**PC 20:1_22:5**

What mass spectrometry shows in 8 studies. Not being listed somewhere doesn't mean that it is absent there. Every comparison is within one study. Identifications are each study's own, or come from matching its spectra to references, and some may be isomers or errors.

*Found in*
  skeletal muscle (Danio rerio) [1 study]
  dedifferentiated liposarcoma cells (Homo sapiens) [1 study]
  MIA PaCa-2 cells (Homo sapiens) [1 study]
  RCC4 cells (Homo sapiens) [1 study]
  testis (Mus musculus) [1 study]
  liver (Mus musculus) [1 study]
  heart (Mus musculus) [1 study]

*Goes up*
  plasma of female mice with experimental autoimmune encephalomyelitis; lauric acid-rich diet vs normal chow, both with vehicle: 1.8-fold (n=9)

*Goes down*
  testis of 8-10 week old male C57BL/6J mice; Fads2 knockout vs wild type: 3.2-fold (n=3)